Mus musculus Tumor necrosis factor receptor superfamily member 13C (Tnfrsf13c)

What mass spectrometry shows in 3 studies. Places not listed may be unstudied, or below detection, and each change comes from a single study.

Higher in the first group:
primary B cells from mouse lymph nodes | activated vs naive | 3.1x (n=3)
spleen of C57BL/6J mice | 4 weeks vs 1 week of age | quantified only in 4 weeks (n=10)

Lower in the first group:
primary B cells from mouse lymph nodes | MYCi361 vs untreated, both activated | 1.8x (n=3)
CD19+ B cells sorted from lymph nodes of adult C57BL/6 mice | LPS and IL-4 (24 h) vs naive | 1.6x (n=3)
B cells purified from lymph nodes of adult C57BL/6 mice | anti-CD40 + IL-4 (40 h) vs naive | 1.8x (n=3)
B cells purified from lymph nodes of adult C57BL/6 mice | anti-IgM + IL-4 (40 h) vs naive | 1.7x (n=3)

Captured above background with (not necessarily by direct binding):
Strep-Tactin pull-downs from LPS-activated primary mouse splenic B cells | BAFFR-Twin-Strep pull-down vs untagged wild-type control pull-down, both stimulated with BAFF for 15 min | quantified only in BAFFR + BAFF (n=3)